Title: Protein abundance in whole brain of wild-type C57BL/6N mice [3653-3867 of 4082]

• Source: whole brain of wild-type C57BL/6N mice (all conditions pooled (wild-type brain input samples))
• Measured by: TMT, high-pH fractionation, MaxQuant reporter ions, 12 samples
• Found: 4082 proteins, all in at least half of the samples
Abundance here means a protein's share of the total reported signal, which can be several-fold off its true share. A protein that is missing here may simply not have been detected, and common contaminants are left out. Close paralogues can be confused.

Pkn2: 3.9 ppm; Aktip: 3.9 ppm; Eps8l2: 3.9 ppm; Dffa: 3.9 ppm; Rprd2: 3.9 ppm; Mrps31: 3.9 ppm; Gramd1b: 3.9 ppm; Unc45a: 3.9 ppm; Pogz: 3.8 ppm; Sdk2: 3.8 ppm; Tecpr1: 3.8 ppm; Gba2: 3.8 ppm; Rtn4rl2: 3.8 ppm; Mcmbp: 3.7 ppm; Nrbp2: 3.7 ppm; Nck2: 3.7 ppm; Rptor: 3.7 ppm; Ark2n: 3.7 ppm.
Ccdc85c: 3.7 ppm; Phactr2: 3.7 ppm; Mrpl53: 3.7 ppm; Tbrg4: 3.7 ppm; Abca1: 3.6 ppm; Rmnd5a: 3.6 ppm; Meis1/Meis2: 3.6 ppm; Stim2: 3.6 ppm; Top3b: 3.6 ppm; Parp3: 3.6 ppm; Scai: 3.6 ppm; Stag2: 3.6 ppm; Fez1: 3.5 ppm; Nup188: 3.5 ppm; Tmem237: 3.5 ppm; Apbb1: 3.5 ppm; Ube2r2: 3.5 ppm; Ston2: 3.5 ppm.
Adam15: 3.5 ppm; Thbs1: 3.5 ppm; Snx15: 3.4 ppm; Grin2b: 3.4 ppm; Tbc1d24: 3.4 ppm; Pptc7: 3.4 ppm; Rbm10: 3.4 ppm; Mmgt1: 3.4 ppm; Trim12a: 3.4 ppm; Pcyt1b: 3.3 ppm; Mrpl22: 3.3 ppm; Evi5l: 3.3 ppm; Sec16a: 3.3 ppm; Rab3d: 3.3 ppm; U2surp: 3.3 ppm; Fam241b: 3.3 ppm; Ankrd63: 3.3 ppm; Prpf40a: 3.2 ppm.
Golga2: 3.2 ppm; Coa6: 3.2 ppm; Tsc22d1/Tsc22d2: 3.2 ppm; Bcam: 3.2 ppm; Dpf2: 3.2 ppm; Hspg2: 3.1 ppm; Tp53bp2: 3.1 ppm; Snx33: 3.1 ppm; Ddx50: 3.1 ppm; Fxr2: 3.1 ppm; Atrx: 3.1 ppm; Sms: 3 ppm; Gosr2: 3 ppm; Osbpl11: 3 ppm; Apba1: 3 ppm; Fam217b: 3 ppm; Ptpn12: 3 ppm; Paf1: 3 ppm.
Pip5k1a: 2.9 ppm; Rabep2: 2.9 ppm; Yap1: 2.9 ppm; Stx5: 2.9 ppm; Pitpnm1: 2.9 ppm; Washc4: 2.9 ppm; Mrpl40: 2.9 ppm; Mboat7: 2.9 ppm; Ndufa2: 2.9 ppm; Sike1: 2.9 ppm; Arsa: 2.9 ppm; Entpd2: 2.9 ppm; Pls1: 2.8 ppm; Mast1: 2.8 ppm; Brk1: 2.8 ppm; Col4a1: 2.8 ppm; Clic6/Clic5: 2.8 ppm; Cradd: 2.7 ppm.
Elac2: 2.7 ppm; Mrps25: 2.7 ppm; Paip2b: 2.7 ppm; Fyco1: 2.7 ppm; Smim8: 2.7 ppm; Ankrd28: 2.7 ppm; Armc8: 2.7 ppm; Cstf3: 2.7 ppm; Pnpla7: 2.7 ppm; Rab8a/Rab8b: 2.6 ppm; Cuta: 2.6 ppm; Cdk16: 2.6 ppm; Tnc: 2.6 ppm; Plrg1: 2.6 ppm; Rgs6: 2.6 ppm; Alad: 2.6 ppm; Lrp2: 2.6 ppm; Wdr20: 2.6 ppm.
Cul4a: 2.6 ppm; Ube3c: 2.6 ppm; Ccdc141: 2.6 ppm; Crot: 2.6 ppm; Hsd17b8: 2.6 ppm; Cep131: 2.5 ppm; Akap10: 2.5 ppm; Tax1bp1: 2.5 ppm; Nf2: 2.5 ppm; Bmp2k: 2.4 ppm; Ptpra/Ptpre: 2.4 ppm; Tns1: 2.4 ppm; Tmod1: 2.4 ppm; Mrtfb: 2.3 ppm; Nfib: 2.3 ppm; Ccdc85a: 2.3 ppm; Usp46/Usp12: 2.3 ppm; Q5EBG8 (Uncharacterized protein C1orf50 homolog): 2.3 ppm.
Icam1: 2.3 ppm; Smg1: 2.3 ppm; Tanc1: 2.3 ppm; Pde10a: 2.2 ppm; Dtx3l: 2.2 ppm; Ralgapb: 2.2 ppm; Supt6h: 2.2 ppm; Fibp: 2.2 ppm; Uprt: 2.2 ppm; Nr3c1: 2.2 ppm; Flad1: 2.2 ppm; Ppm1g: 2.2 ppm; Qrich1: 2.2 ppm; Ilvbl: 2.2 ppm; Mical3: 2.2 ppm; Fam81a: 2.2 ppm; Cpne5/Cpne9/Cpne8: 2.2 ppm; Nxn: 2.1 ppm.
Septin10: 2.1 ppm; Tes: 2.1 ppm; Psmg1: 2.1 ppm; Arhgef11: 2.1 ppm; Ccs: 2.1 ppm; Hectd1: 2.1 ppm; Pitpnm2: 2.1 ppm; Mcam: 2.1 ppm; Tmed5: 2.1 ppm; Tmem201: 2.1 ppm; Mvk: 2.1 ppm; Acsl4: 2 ppm; Arhgef17: 2 ppm; Poldip2: 2 ppm; Smpdl3a: 2 ppm; Trappc2: 2 ppm; Dync2h1: 2 ppm; Sowahc: 2 ppm.
Nufip2: 2 ppm; Ipcef1: 2 ppm; Ube2ql1: 2 ppm; Tab1: 2 ppm; Cdr2l: 2 ppm; Naa35: 2 ppm; Ptpn1: 2 ppm; Kctd17: 2 ppm; Shisa6: 1.9 ppm; Psmb7: 1.9 ppm; Ddr1/Ddr2: 1.9 ppm; Rilpl1: 1.9 ppm; Agpat1: 1.9 ppm; Pik3r2: 1.9 ppm; Fggy: 1.9 ppm; Irs1: 1.9 ppm; Chga: 1.9 ppm; Alg5: 1.9 ppm.
Rela: 1.9 ppm; Saal1: 1.9 ppm; Lrch1: 1.8 ppm; Smarca4: 1.8 ppm; Ganc: 1.8 ppm; Cep41: 1.8 ppm; Pdcl3: 1.8 ppm; Q9D9H8 (Mitochondrial protein C2orf69 homolog): 1.8 ppm; Grcc10: 1.8 ppm; Ndufaf7: 1.8 ppm; Plxdc2: 1.8 ppm; Parp12: 1.8 ppm; Vps16: 1.7 ppm; Larp1: 1.7 ppm; Cavin2: 1.7 ppm; Stx18: 1.7 ppm; Lin7b: 1.7 ppm; Nyap2: 1.7 ppm.
Fars2: 1.7 ppm; Lrrc7: 1.7 ppm; Col1a2: 1.7 ppm; Dnajc2: 1.7 ppm; Wdr19: 1.7 ppm; Pcm1: 1.7 ppm; Mxra7: 1.7 ppm; Brd9: 1.6 ppm; Cuedc1: 1.6 ppm; Kazn: 1.6 ppm; Vezf1: 1.6 ppm; Strada: 1.6 ppm; Irak4: 1.6 ppm; Arhgap23: 1.6 ppm; Cnst: 1.6 ppm; Lrrtm1: 1.6 ppm; Poldip3: 1.6 ppm.